Title: Mus musculus Q91WE4 (UPF0729 protein C18orf32 homolog)

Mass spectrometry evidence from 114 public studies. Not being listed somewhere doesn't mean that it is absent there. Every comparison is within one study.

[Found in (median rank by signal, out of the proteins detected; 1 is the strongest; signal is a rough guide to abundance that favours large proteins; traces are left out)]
- visceral adipose tissue; #1600 of 8700 (1 study)
- subcutaneous adipose tissue; #1700 of 8700 (1 study)
- gastric epithelial cells; #1300 of 4400 (1 study)
- colon epithelium (Mus musculus with Citrobacter rodentium); #1700 of 6300 (1 study)
- hematopoietic progenitor cells; #1900 of 6600 (1 study)
- Paneth cells (Mus musculus with Salmonella enterica); #1700 of 4600 (1 study)
- cortical astrocytes; #2100 of 6500 (1 study)
- colon epithelial cells; #1900 of 5800 (2 studies, 1100 to 2800)
- hepatocytes; #2200 of 6600 (3 studies, 1800 to 3000)
- reticulocytes; #1400 of 2700 (1 study)
- Paneth cells; #1900 of 4600 (1 study)
- cardiac endothelial cells; #1300 of 2100 (1 study)
- pancreatic cancer cells; #2500 of 7100 (1 study)
- N9 microglia; #2500 of 6300 (1 study)
- lens; #1800 of 3200 (1 study)
- intestine; #2100 of 4500 (1 study)
- lung tumor; #2400 of 5500 (1 study)
- glomeruli; #3200 of 9700 (1 study)
- cultured microglia; #2700 of 7000 (1 study)
- synovial fluid cells; #1900 of 3100 (1 study)
- striatum; #3100 of 8300 (2 studies, 2700 to 3400)
- pancreas; #3000 of 7400 (2 studies, 1800 to 4100)
- B16-F10 cells; #3000 of 7400 (1 study)
- brown adipose tissue; #2700 of 6000 (3 studies, 1700 to 3900)
- NSC-34 cells; #2800 of 6300 (1 study)
- BV-2 cells; #3200 of 8100 (1 study)
- liver; #2700 of 6000 (21 studies, middle half 2500 to 3400)
- cortical neurons; #3000 of 6900 (3 studies, 2700 to 3200)
- cardiomyocytes; #2700 of 5800 (2 studies, 2100 to 3300)
- heart left ventricle; #1900 of 2900 (1 study)
- kidney; #3400 of 9000 (2 studies, 1800 to 5100)
- muscle; #2200 of 3500 (1 study)
- spinal cord stem cell cultures; #2700 of 4900 (1 study)
- T cells; #3000 of 6100 (3 studies, 2100 to 3700)
- MH22a cells; #3000 of 6300 (1 study)
- embryonic stem cells; #3300 of 6800 (3 studies, 3200 to 4600)
- embryonic fibroblasts; #3600 of 7800 (4 studies, 2100 to 3900)
- aorta; #2800 of 4800 (1 study)
- heart; #2600 of 3800 (2 studies, 2500 to 2600)
- astrocytes; #3300 of 6200 (1 study)
- bone marrow-derived macrophages; #3800 of 7800 (3 studies, 3000 to 4300)
- colon; #3200 of 5300 (2 studies, 1900 to 4400)
- cerebellum; #3500 of 6500 (2 studies, 3000 to 4000)
- prefrontal cortex; #3500 of 6400 (1 study)
- brain; #3800 of 7400 (9 studies, middle half 3400 to 4000)
- retina; #3900 of 7700 (1 study)
- embryo head; #3800 of 7400 (1 study)
- B cells; #3300 of 5500 (2 studies, 1800 to 4700)
- LLC cells; #3300 of 5500 (1 study)
- CD8+ T cells; #3600 of 6400 (2 studies, 3500 to 3700)
- microglia; #3700 of 6700 (4 studies, 2000 to 5300)
- thalamus; #4200 of 8800 (1 study)
- liver sinusoidal endothelial cells; #3800 of 6500 (1 study)
- lymph node T cells; #4000 of 7000 (1 study)
- B16 cells; #3600 of 5600 (1 study)
- mammary xenograft tumor (Homo sapiens with Mus musculus); #4400 of 8100 (1 study)
- lung; #4200 of 7400 (2 studies, 3000 to 5500)
- Th2 cells; #4300 of 7200 (1 study)
- cytotoxic T cells; #4000 of 6400 (2 studies, 3400 to 4700)
- brain endothelial cells; #4500 of 7200 (1 study)
- MutuDC cells; #4300 of 6400 (1 study)
- fibroblasts; #5000 of 7900 (1 study)
- kidney tubules; #4500 of 6600 (1 study)
- blood progenitor cells; #5100 of 8300 (1 study)
- gonadal white adipocytes; #5000 of 7600 (1 study)
- cerebral cortex; #5400 of 8600 (1 study)
- hippocampal neurons; #5300 of 8000 (1 study)
- spinal cord macrophages; #5700 of 8400 (1 study)

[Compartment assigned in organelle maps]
- endoplasmic reticulum and golgi apparatus; E14TG2a cells

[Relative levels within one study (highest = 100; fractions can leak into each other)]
- brain 100, lung 19, stomach 16

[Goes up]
- CD19+ B cells sorted from lymph nodes of adult C57BL/6 mice | LPS and IL-4 (24 h) vs naive | 4.4× (n=3)
- B cells purified from lymph nodes of adult C57BL/6 mice | anti-CD40 (40 h) vs naive | 4.4× (n=3)
- B cells purified from lymph nodes of adult C57BL/6 mice | anti-CD40 + IL-4 (40 h) vs naive | 6.9× (n=3)
- B cells purified from lymph nodes of adult C57BL/6 mice | anti-IgM (40 h) vs naive | 4.6× (n=3)
- B cells purified from lymph nodes of adult C57BL/6 mice | anti-IgM + anti-CD40 (40 h) vs naive | 4.1× (n=3); this study has 2 more such comparisons
- primary CD4+ T cells from mice transduced with an empty vector | CD3/CD28 activation for 24 h vs non-stimulated, empty vector | 1.8× (n=4)
- primary CD4+ T cells from mice transduced with an empty vector | CD3/CD28 activation for 48 h vs non-stimulated, empty vector | 1.9× (n=4)
- cecum of adult female C57BL/6J mice | germ-free vs conventional microbiota | 3.3× (n=7)
- EpCAM+ colonic epithelial cells sorted from distal colon of C57BL/6 mice | CRM12 C. rodentium-attached cells (6 dpi) vs uninfected | 1.4× (n=3)
- cytotoxic CD8+ T cells (CTL) generated in culture from P14 TCR-transgenic mouse lymphocytes | TCR restimulation (4 h) vs unstimulated | quantified only in TCR 4 h (n=3)
- mouse embryonic fibroblasts and early iPSC colonies during reprogramming with Yamanaka factors | CYLD-deficient vs wild-type, day 3 of reprogramming | 1.9× (n=3)
- intestinal epithelial cells isolated from the colon of mice | wild-type Citrobacter rodentium infection vs uninfected | 1.4× (n=2)
- cultured primary mouse mast cells | IL-4 vs untreated | quantified only in IL-4 (n=4)
- cultured primary mouse mast cells | IgE and IL-4 vs untreated | quantified only in IgE + IL-4 (n=4)
- cultured primary mouse mast cells | IgE and IL-33 vs untreated | quantified only in IgE + IL-33 (n=4)
- cultured primary mouse mast cells | IL-4 and IL-33 vs untreated | quantified only in IL-4 + IL-33 (n=4)
- cultured primary mouse mast cells | IgE, IL-4 and IL-33 vs untreated | quantified only in IgE + IL-4 + IL-33 (n=4)
- subcutaneous white adipose tissue of male C57BL/6J mice | cold (5 °C) vs thermoneutral (30 °C), 3 weeks | 2.3× (n=5)
- in vitro polarised CD4+ T cells from spleen and lymph nodes of mice | pathogenic Th2 (TSLP + anti-GITR) vs classical Th2 polarisation, in HDAC1 knockout cells | 1.3× (n=4)

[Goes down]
- FACS-sorted blood progenitor cells from mice | GATA-2 -77 enhancer mutant vs wild type | 1.7× (n=3)
- mouse embryonic fibroblasts and early iPSC colonies during reprogramming with Yamanaka factors | day 3 vs day 0 of reprogramming, wild-type | 3.3× (n=3)
- mouse embryonic fibroblasts and early iPSC colonies during reprogramming with Yamanaka factors | day 3 vs day 0 of reprogramming, CYLD-deficient | 1.5× (n=3)
- whole lenses of postnatal day 1 C57BL/6J mice vs whole lenses of embryonic day 15.5 C57BL/6J mice | postnatal day 1 vs embryonic day 15.5, wild type | 1.5× (n=3)
- mouse MIN6 pancreatic beta-cells | Tmed6 knockdown vs control | 1.6× (n=4)

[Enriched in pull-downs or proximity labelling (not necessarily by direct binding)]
- streptavidin pull-downs of biotin-tetrazine clicked proteins from mouse DC2.4 dendritic cells | 10 µM sterculic acid vs vehicle, no LPS | 3.9× (n=3)
- streptavidin pull-downs of biotin-tetrazine clicked proteins from mouse DC2.4 dendritic cells | 10 µM sterculic acid vs vehicle, both after 100 ng/mL LPS for 24 h | 3.5× (n=3)